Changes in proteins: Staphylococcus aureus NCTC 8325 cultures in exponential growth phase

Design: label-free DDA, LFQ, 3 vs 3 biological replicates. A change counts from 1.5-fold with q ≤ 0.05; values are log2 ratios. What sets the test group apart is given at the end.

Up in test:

| gene name | protein name | log2 ratio | consistent replicates |
| --- | --- | --- | --- |
| copA | Copper-exporting P-type ATPase | +5.8 | 3/3 |
| SAOUHSC_01114 | Fibrinogen-binding protein | +4.3 | 3/3 |
| copZ | Copper chaperone CopZ | +4.2 | 3/3 |
| hemA | Glutamyl-tRNA reductase | +4.1 | 3/3 |
| SAOUHSC_02724 | Uncharacterized protein | +3.7 | 3/3 |
| psuG | Pseudouridine-5-phosphate glycosidase | +3.2 | 3/3 |
| SAOUHSC_01031 | Cytochrome d ubiquinol oxidase, subunit I, putative | +3.0 | 3/3 |
| SAOUHSC_01761 | DUF4930 family protein | +2.7 | 3/3 |
| drp35 | Lactonase drp35 | +2.6 | 3/3 |
| msrA2 | Peptide methionine sulfoxide reductase MsrA 2 | +2.2 | 3/3 |
| prsA | Foldase protein PrsA | +2.0 | 3/3 |
| msrB | Peptide methionine sulfoxide reductase MsrB | +1.9 | 3/3 |
| SAOUHSC_01838 | Serine protease HtrA-like | +1.8 | 3/3 |
| dabA | Probable inorganic carbon transporter subunit DabA | +1.8 | 3/3 |
| SAOUHSC_02670 | SHSP domain-containing protein | +1.7 | 3/3 |
| SAOUHSC_00659 | Uncharacterized protein | +1.6 | 3/3 |
| mgt | Monofunctional glycosyltransferase | +1.6 | 3/3 |
| SAOUHSC_02100 | DUF2154 domain-containing protein | +1.6 | 3/3 |
| SAOUHSC_02099 | Sensor protein VraS | +1.6 | 3/3 |
| SAOUHSC_00927 | Oligopeptide ABC transporter, substrate-binding protein, putative | +1.5 | 3/3 |
| SAOUHSC_02382 | DUF393 domain-containing protein | +1.5 | 3/3 |
| SAOUHSC_00749 | Fe/B12 periplasmic-binding domain-containing protein | +1.4 | 3/3 |
| SAOUHSC_02830 | D-lactate dehydrogenase | +1.3 | 3/3 |
| rot | HTH-type transcriptional regulator rot | +1.3 | 3/3 |
| SAOUHSC_02330 | Phosphomethylpyrimidine kinase | +1.3 | 3/3 |
| SAOUHSC_02653 | GCN5-related N-acetyltransferase | +1.3 | 3/3 |
| SAOUHSC_00310 | Ascorbate-specific PTS system EIIC component | +1.2 | 3/3 |
| vraR | Response regulator protein VraR | +1.2 | 3/3 |
| SAOUHSC_02583 | Transcriptional regulator, putative | +1.2 | 3/3 |
| SAOUHSC_00979 | N-acetyltransferase domain-containing protein | +1.2 | 3/3 |
| SAOUHSC_00311 | PTS EIIB type-2 domain-containing protein | +1.2 | 3/3 |
| pdp | Pyrimidine-nucleoside phosphorylase | +1.2 | 3/3 |
| SAOUHSC_02829 | Putative NAD(P)H nitroreductase SAOUHSC_02829 | +1.2 | 3/3 |
| SAOUHSC_01863 | PepSY domain-containing protein | +1.1 | 3/3 |
| SAOUHSC_02139 | Pyrazinamidase/nicotinamidase, putative | +1.1 | 3/3 |
| SAOUHSC_01430 | Phosphotransferase system enzyme IIA, putative | +1.1 | 3/3 |
| SAOUHSC_02778 | Uncharacterized oxidoreductase SAOUHSC_02778 | +1.1 | 3/3 |
| SAOUHSC_02866 | SSD domain-containing protein | +1.1 | 3/3 |
| SAOUHSC_01657 | ABC transporter, putative | +1.1 | 3/3 |
| SAOUHSC_01443 | RNase H type-1 domain-containing protein | +1.1 | 3/3 |
| SAOUHSC_00893 | FMN oxidoreductase, putative | +1.1 | 3/3 |
| SAOUHSC_02729 | Amino acid ABC transporter-like protein, putative | +1.0 | 3/3 |
| SAOUHSC_02381 | Ferritin domain-containing protein | +1.0 | 3/3 |
| SAOUHSC_02460 | Aldo_ket_red domain-containing protein | +1.0 | 3/3 |
| fmtA | Teichoic acid D-alanine hydrolase | +1.0 | 3/3 |
| sodA | Superoxide dismutase [Mn] 1 | +1.0 | 3/3 |
| SAOUHSC_02554 | Fe/B12 periplasmic-binding domain-containing protein | +1.0 | 3/3 |
| SAOUHSC_00633 | Na_H_Exchanger domain-containing protein | +1.0 | 3/3 |
| SAOUHSC_01831 | Uncharacterized protein | +1.0 | 3/3 |
| SAOUHSC_00204 | Nitric oxide dioxygenase | +1.0 | 3/3 |
| SAOUHSC_03034 | Arylamine N-acetyltransferase | +1.0 | 3/3 |
| SAOUHSC_01728 | Bac_luciferase domain-containing protein | +1.0 | 3/3 |
| SAOUHSC_01907 | Aldo_ket_red domain-containing protein | +1.0 | 3/3 |
| SAOUHSC_00655 | DhaK domain-containing protein | +0.9 | 3/3 |
| SAOUHSC_02912 | 3-dmu-9_3-mt domain-containing protein | +0.9 | 3/3 |
| SAOUHSC_00963 | Lipoate--protein ligase | +0.9 | 3/3 |
| SAOUHSC_02811 | RelA_SpoT domain-containing protein | +0.9 | 3/3 |
| SAOUHSC_02654 | Ferredoxin--NADP reductase | +0.9 | 3/3 |
| SAOUHSC_00313 | Mannitol-specific phosphotransferase enzyme IIA component | +0.9 | 3/3 |
| SAOUHSC_02404 | DUF1542 domain-containing protein | +0.9 | 3/3 |
| SAOUHSC_00835 | Arsenate reductase | +0.9 | 3/3 |
| SAOUHSC_01768 | DNA-3-methyladenine glycosylase I | +0.9 | 3/3 |
| SAOUHSC_01264 | Uncharacterized protein | +0.9 | 3/3 |
| SAOUHSC_01966 | Multidrug ABC transporter ATP-binding protein | +0.9 | 3/3 |
| SAOUHSC_02933 | Betaine aldehyde dehydrogenase | +0.9 | 3/3 |
| SAOUHSC_01051 | DUF4064 domain-containing protein | +0.9 | 3/3 |
| SAOUHSC_01108 | Phosphoesterase | +0.9 | 3/3 |
| SAOUHSC_01318 | Uncharacterized protein | +0.8 | 3/3 |
| essB | Type VII secretion system protein EssB | +0.8 | 3/3 |
| SAOUHSC_00074 | Periplasmic binding protein, putative | +0.8 | 3/3 |
| nfrA | NADPH-dependent oxidoreductase | +0.8 | 3/3 |
| clpC | ATP-dependent Clp protease ATP-binding subunit ClpC | +0.8 | 3/3 |
| SAOUHSC_00337 | Cyclase family protein | +0.8 | 3/3 |
| SAOUHSC_02241 | Uncharacterized leukocidin-like protein 1 | +0.8 | 3/3 |
| SAOUHSC_02682 | Uroporphyrinogen-III C-methyltransferase | +0.8 | 3/3 |
| SAOUHSC_01054 | UPF0637 protein SAOUHSC_01054 | +0.8 | 3/3 |
| msrR | Regulatory protein MsrR | +0.8 | 3/3 |
| SAOUHSC_01499 | Uncharacterized protein | +0.8 | 3/3 |
| SAOUHSC_02430 | ABC transporter periplasmic binding protein, putative | +0.8 | 3/3 |
| SAOUHSC_00834 | Thioredoxin, putative | +0.8 | 3/3 |
| aldH1 | 4,4'-diaponeurosporen-aldehyde dehydrogenase | +0.8 | 3/3 |
| trhO | tRNA uridine(34) hydroxylase | +0.7 | 3/3 |
| SAOUHSC_02363 | Putative aldehyde dehydrogenase | +0.7 | 3/3 |
| clpB | Chaperone protein ClpB | +0.7 | 3/3 |
| SAOUHSC_00879 | Probable cytosol aminopeptidase | +0.7 | 3/3 |
| SAOUHSC_00357 | HTH cro/C1-type domain-containing protein | +0.7 | 3/3 |
| SAOUHSC_01034 | TrkA family potassium uptake protein | +0.7 | 3/3 |
| nagB | Glucosamine-6-phosphate deaminase | +0.7 | 3/3 |
| SAOUHSC_01998 | Hydroxyacid dehydrogenase | +0.7 | 3/3 |
| SAOUHSC_01477 | Zinc metallopeptidase | +0.7 | 3/3 |
| SAOUHSC_01999 | NADH-dependent peroxiredoxin | +0.7 | 3/3 |
| groES | Co-chaperonin GroES | +0.7 | 3/3 |
| tpx | Thiol peroxidase | +0.7 | 3/3 |
| SAOUHSC_03022 | UPF0312 protein SAOUHSC_03022 | +0.7 | 3/3 |
| SAOUHSC_02388 | HTH arsR-type domain-containing protein | +0.7 | 3/3 |
| SAOUHSC_02844 | Abhydrolase_3 domain-containing protein | +0.7 | 3/3 |
| SAOUHSC_02597 | PTS system component, putative | +0.7 | 3/3 |
| SAOUHSC_02585 | Lactose phosphotransferase system repressor | +0.7 | 3/3 |
| SAOUHSC_01692 | CMP/dCMP-type deaminase domain-containing protein | +0.7 | 3/3 |
| SAOUHSC_01901 | Transaldolase | +0.7 | 3/3 |
| SAOUHSC_02448 | Alpha/beta hydrolase | +0.7 | 3/3 |
| azoR | FMN-dependent NADH:quinone oxidoreductase | +0.7 | 3/3 |
| acyP | Acylphosphatase | +0.7 | 3/3 |
| SAOUHSC_01594 | Aldo_ket_red domain-containing protein | +0.7 | 3/3 |
| SAOUHSC_02871 | Acetyltransferase | +0.7 | 3/3 |
| SAOUHSC_01174 | 3-dmu-9_3-mt domain-containing protein | +0.7 | 3/3 |
| SAOUHSC_01882 | Hydrolase_4 domain-containing protein | +0.7 | 3/3 |
| SAOUHSC_00604 | FMN-dependent NADPH-azoreductase | +0.7 | 3/3 |
| pgi | Glucose-6-phosphate isomerase | +0.7 | 3/3 |
| fda | Fructose-bisphosphate aldolase class 1 | +0.6 | 3/3 |
| recX | Regulatory protein RecX | +0.6 | 3/3 |
| SAOUHSC_02465 | Uncharacterized hydrolase SAOUHSC_02465 | +0.6 | 3/3 |
| SAOUHSC_01816 | Uncharacterized peptidase SAOUHSC_01816 | +0.6 | 3/3 |
| SAOUHSC_02849 | Pyruvate oxidase, putative | +0.6 | 3/3 |
| cpfC | Coproporphyrin III ferrochelatase | +0.6 | 3/3 |
| rex | Redox-sensing transcriptional repressor Rex | +0.6 | 3/3 |
| SAOUHSC_01832 | Aminotran_5 domain-containing protein | +0.6 | 3/3 |
| SAOUHSC_02400 | PTS system mannitol-specific EIICB component | +0.6 | 3/3 |
| SAOUHSC_01475 | N-acetyl-alpha-D-glucosaminyl L-malate synthase BshA | +0.6 | 3/3 |
| SAOUHSC_02519 | N-acetyltransferase domain-containing protein | +0.6 | 3/3 |
| miaA | tRNA dimethylallyltransferase | +0.6 | 3/3 |
| ddl | D-alanine--D-alanine ligase | +0.6 | 3/3 |
| SAOUHSC_01626 | Proline dipeptidase, putative | +0.6 | 3/3 |
| SAOUHSC_01884 | Proline dehydrogenase | +0.6 | 3/3 |
| SAOUHSC_00903 | Signal peptidase I | +0.6 | 3/3 |
| SAOUHSC_02150 | Thioredoxin family protein | +0.6 | 3/3 |
| SAOUHSC_02962 | S-formylglutathione hydrolase | +0.6 | 3/3 |
| SAOUHSC_01493 | 30S ribosomal protein S1, putative | +0.6 | 3/3 |
| sodM | Superoxide dismutase [Mn/Fe] 2 | +0.6 | 3/3 |
| SAOUHSC_02134 | Nitric oxide synthase oxygenase | +0.6 | 3/3 |
| SAOUHSC_00712 | Aldo_ket_red domain-containing protein | +0.6 | 3/3 |
| aldA | Putative aldehyde dehydrogenase AldA | +0.6 | 3/3 |
| SAOUHSC_01846 | Putative long chain fatty acid-CoA ligase VraA | +0.6 | 3/3 |
| lysA | Diaminopimelate decarboxylase | +0.6 | 3/3 |

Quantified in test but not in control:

| gene | description | replicates detected |
| --- | --- | --- |
| SAOUHSC_01311 | ABC transporter, ATP-binding protein, putative | 3/3 |
| thiM | Hydroxyethylthiazole kinase | 3/3 |
| sarS | HTH-type transcriptional regulator SarS | 3/3 |

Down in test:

| gene | protein name | log2 ratio | consistent replicates |
| --- | --- | --- | --- |
| SAOUHSC_02589 | MurR/RpiR family transcriptional regulator | -3.0 | 3/3 |
| SAOUHSC_02086 | PV83 orf 4-like protein-related protein | -2.9 | 3/3 |
| SAOUHSC_01320 | Homoserine dehydrogenase | -2.7 | 3/3 |
| murQ | N-acetylmuramic acid 6-phosphate etherase | -2.6 | 3/3 |
| carA | Carbamoyl-phosphate synthase small chain | -2.2 | 3/3 |
| SAOUHSC_01459 | DUF4889 domain-containing protein | -2.2 | 3/3 |
| asd | Aspartate-semialdehyde dehydrogenase | -2.1 | 3/3 |
| SAOUHSC_01794 | Glyceraldehyde-3-phosphate dehydrogenase | -2.1 | 3/3 |
| SAOUHSC_00284 | 5-nucleotidase, lipoprotein e(P4) family | -2.0 | 3/3 |
| argG | Argininosuccinate synthase | -2.0 | 3/3 |
| SAOUHSC_02013 | Uncharacterized protein SAOUHSC_02013 | -2.0 | 3/3 |
| SAOUHSC_00160 | MurR/RpiR family transcriptional regulator | -1.9 | 3/3 |
| sle1 | N-acetylmuramoyl-L-alanine amidase sle1 | -1.8 | 3/3 |
| carB | Carbamoyl phosphate synthase large chain | -1.8 | 3/3 |
| argH | Argininosuccinate lyase | -1.8 | 3/3 |
| pyrC | Dihydroorotase | -1.8 | 3/3 |
| nrdI | Protein NrdI | -1.8 | 2/2 |
| hly | Alpha-hemolysin | -1.7 | 3/3 |
| SAOUHSC_02839 | L-serine dehydratase | -1.7 | 3/3 |
| SAOUHSC_02582 | Putative formate dehydrogenase SAOUHSC_02582 | -1.7 | 3/3 |
| pyrB | Aspartate carbamoyltransferase catalytic subunit | -1.7 | 3/3 |
| purC | Phosphoribosylaminoimidazole-succinocarboxamide synthase | -1.6 | 3/3 |
| pyrF | Orotidine 5'-phosphate decarboxylase | -1.6 | 3/3 |
| SAOUHSC_00995 | Putative acetyltransferase SAOUHSC_00995 | -1.5 | 3/3 |
| SAOUHSC_00113 | Aldehyde-alcohol dehydrogenase | -1.5 | 3/3 |
| sarZ | HTH-type transcriptional regulator SarZ | -1.5 | 3/3 |
| SAOUHSC_00156 | DUF871 domain-containing protein | -1.4 | 2/2 |
| purQ | Phosphoribosylformylglycinamidine synthase subunit PurQ | -1.4 | 3/3 |
| SAOUHSC_00135 | DUF4242 domain-containing protein | -1.4 | 3/3 |
| SAOUHSC_02840 | L-serine deaminase | -1.4 | 3/3 |
| ssaA | Staphylococcal secretory antigen SsaA | -1.4 | 3/3 |
| purN | Phosphoribosylglycinamide formyltransferase | -1.4 | 2/2 |
| SAOUHSC_00134 | Uncharacterized protein | -1.3 | 3/3 |
| esaA | Type VII secretion system accessory factor EsaA | -1.3 | 3/3 |
| ftnA | Bacterial non-heme ferritin | -1.3 | 3/3 |
| atl | Bifunctional autolysin | -1.3 | 3/3 |
| SAOUHSC_02276 | MutS domain V protein | -1.3 | 3/3 |
| SAOUHSC_01710 | Acetyl-CoA carboxylase, biotin carboxyl carrier protein, putative | -1.3 | 3/3 |
| SAOUHSC_02265 | Accessory gene regulator protein A | -1.3 | 3/3 |
| SAOUHSC_02443 | Alkaline shock response membrane anchor protein AmaP | -1.2 | 3/3 |
| SAOUHSC_02604 | SDR family oxidoreductase | -1.2 | 3/3 |
| SAOUHSC_02620 | DUF805 domain-containing protein | -1.2 | 3/3 |
| sbi | Immunoglobulin-binding protein Sbi | -1.2 | 3/3 |
| SAOUHSC_00410 | CobW C-terminal domain-containing protein | -1.2 | 3/3 |
| SAOUHSC_02129 | Staphostatin_A domain-containing protein | -1.2 | 2/2 |
| SAOUHSC_02387 | NAD(P)-bd_dom domain-containing protein | -1.1 | 3/3 |
| SAOUHSC_00356 | PepSY domain-containing protein | -1.1 | 3/3 |
| purM | Phosphoribosylformylglycinamidine cyclo-ligase | -1.1 | 3/3 |
| SAOUHSC_02451 | PTS system lactose-specific EIIA component | -1.1 | 2/2 |
| SAOUHSC_02937 | Choline transporter, putative | -1.1 | 3/3 |
| pyrE | Orotate phosphoribosyltransferase | -1.1 | 2/2 |
| ribH | 6,7-dimethyl-8-ribityllumazine synthase | -1.1 | 3/3 |
| SAOUHSC_00253 | Uncharacterized protein | -1.1 | 3/3 |
| purH | Bifunctional purine biosynthesis protein PurH | -1.1 | 3/3 |
| SAOUHSC_00158 | PTS system MurNAc-GlcNAc-specific EIIBC component | -1.0 | 3/3 |
| lrgA | Antiholin-like protein LrgA | -1.0 | 3/3 |
| ftsL | Cell division protein FtsL | -1.0 | 2/2 |
| lrgB | Antiholin-like protein LrgB | -1.0 | 3/3 |
| agrB | Accessory gene regulator protein B | -1.0 | 2/2 |
| lacA | Galactose-6-phosphate isomerase subunit LacA | -1.0 | 3/3 |
| purF | Amidophosphoribosyltransferase | -1.0 | 3/3 |
| SAOUHSC_00806 | Uncharacterized protein | -1.0 | 3/3 |
| adh | Alcohol dehydrogenase | -1.0 | 3/3 |
| SAOUHSC_02090 | Conserved hypothetical phage protein | -1.0 | 3/3 |
| rpmG2 | Large ribosomal subunit protein bL33B | -1.0 | 3/3 |
| SAOUHSC_03045 | Cold shock protein CspA | -0.9 | 3/3 |
| purS | Phosphoribosylformylglycinamidine synthase subunit PurS | -0.9 | 3/3 |
| SAOUHSC_00819 | Cold shock protein CspA | -0.9 | 3/3 |
| SAOUHSC_02648 | L-lactate permease | -0.9 | 3/3 |
| SAOUHSC_01285 | HTH merR-type domain-containing protein | -0.9 | 3/3 |
| purD | Phosphoribosylamine--glycine ligase | -0.9 | 3/3 |
| guaC | GMP reductase | -0.9 | 3/3 |
| SAOUHSC_02575 | DUF4870 domain-containing protein | -0.9 | 3/3 |
| purE | N5-carboxyaminoimidazole ribonucleotide mutase | -0.9 | 3/3 |
| esxA | Type VII secretion system extracellular protein A | -0.9 | 3/3 |
| lacD | Tagatose 1,6-diphosphate aldolase | -0.9 | 3/3 |
| SAOUHSC_01123 | XRE family transcriptional regulator | -0.9 | 2/2 |
| purL | Phosphoribosylformylglycinamidine synthase subunit PurL | -0.9 | 3/3 |
| asp23 | Alkaline shock protein 23 | -0.9 | 3/3 |
| SAOUHSC_00455 | PSP1 C-terminal domain-containing protein | -0.9 | 3/3 |
| SAOUHSC_02580 | N-acetylmuramoyl-L-alanine amidase, putative | -0.9 | 3/3 |
| SAOUHSC_01105 | Iron-sulphur subunit of succinate dehydrogenase, putative | -0.8 | 3/3 |
| SAOUHSC_01347 | Aconitate hydratase | -0.8 | 3/3 |
| SAOUHSC_01206 | UPF0122 protein SAOUHSC_01206 | -0.8 | 3/3 |
| trmD | tRNA (guanine-N(1)-)-methyltransferase | -0.8 | 3/3 |
| SAOUHSC_00845 | UPF0337 protein SAOUHSC_00845 | -0.8 | 3/3 |
| xerC | Tyrosine recombinase XerC | -0.8 | 3/3 |
| SAOUHSC_00406 | Cytosolic protein | -0.8 | 3/3 |
| SAOUHSC_01287 | Glutamine synthetase | -0.8 | 3/3 |
| SAOUHSC_02113 | RNA methyltransferase, TrmA family, putative | -0.8 | 3/3 |
| SAOUHSC_02619 | ABC transporter domain-containing protein | -0.7 | 3/3 |
| purA | Adenylosuccinate synthetase | -0.7 | 3/3 |
| SAOUHSC_01321 | Threonine synthase | -0.7 | 3/3 |
| sdrC | Serine-aspartate repeat-containing protein C | -0.7 | 3/3 |
| SAOUHSC_01729 | Uncharacterized protein | -0.7 | 3/3 |
| SAOUHSC_00200 | Membrane protein, putative | -0.7 | 3/3 |
| ndk | Nucleoside diphosphate kinase | -0.7 | 3/3 |
| clfA | Clumping factor A | -0.7 | 3/3 |
| SAOUHSC_00730 | DNA helicase | -0.7 | 3/3 |
| SAOUHSC_00808 | DUF5067 domain-containing protein | -0.7 | 3/3 |
| SAOUHSC_00668 | ABC transporter permease, putative | -0.7 | 3/3 |
| rplC | Large ribosomal subunit protein uL3 | -0.7 | 3/3 |
| SAOUHSC_02886 | N-acetyltransferase domain-containing protein | -0.7 | 3/3 |
| infC | Translation initiation factor IF-3 | -0.7 | 3/3 |
| SAOUHSC_02397 | ABC transporter, ATP-binding protein, putative | -0.7 | 3/3 |
| ssaA2 | Staphylococcal secretory antigen ssaA2 | -0.7 | 3/3 |
| SAOUHSC_00465 | Veg protein | -0.6 | 3/3 |
| SAOUHSC_00676 | Cupin_5 domain-containing protein | -0.6 | 3/3 |
| SAOUHSC_01979 | HTH cro/C1-type domain-containing protein | -0.6 | 3/3 |
| rpoZ | DNA-directed RNA polymerase subunit omega | -0.6 | 3/3 |
| scpB | Segregation and condensation protein B | -0.6 | 3/3 |
| SAOUHSC_00491 | 2-amino-4-hydroxy-6-hydroxymethyldihydropteridine diphosphokinase | -0.6 | 3/3 |
| SAOUHSC_00617 | Uncharacterized protein | -0.6 | 3/3 |
| SAOUHSC_01730 | UPF0337 protein SAOUHSC_01730 | -0.6 | 3/3 |
| SAOUHSC_00296 | ROK family protein | -0.6 | 3/3 |
| rplN | Large ribosomal subunit protein uL14 | -0.6 | 3/3 |
| rpsL | Small ribosomal subunit protein uS12 | -0.6 | 3/3 |
| ldh2 | L-lactate dehydrogenase 2 | -0.6 | 3/3 |
| spoVG | Putative septation protein SpoVG | -0.6 | 3/3 |
| queC | 7-cyano-7-deazaguanine synthase | -0.6 | 3/3 |
| rpmB | Large ribosomal subunit protein bL28 | -0.6 | 3/3 |
| SAOUHSC_02650 | Uncharacterized lipoprotein SAOUHSC_02650 | -0.6 | 3/3 |
| SAOUHSC_01716 | Peptidase_U32_C domain-containing protein | -0.6 | 3/3 |
| SAOUHSC_01180 | Lipoprotein | -0.6 | 3/3 |

The comparison: 3.13 µM I16 vs DMSO, exponential phase. Exponentially growing Staphylococcus aureus NCTC 8325 was exposed to 3.13 µM I16 and compared with cultures given 1% DMSO vehicle. I16 is a synthetic monoisonitrile antibacterial. It covalently modifies active-site cysteines of FabF, a fatty acid elongation enzyme, and of GlmS, the first enzyme of the hexosamine pathway feeding peptidoglycan synthesis.

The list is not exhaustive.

Copper handling proteins CopA and CopZ are among the largest increases, CopA the largest. Increases in the VraS/VraR two-component system, the foldase PrsA, the glycosyltransferase Mgt and methionine sulfoxide reductases point to a cell-wall stress response. De novo pyrimidine enzymes (CarA, CarB, PyrB, PyrC, PyrF) and purine enzymes (PurC, PurD, PurQ) fall, as do the cell-wall recycling enzyme MurQ and the amidase Sle1.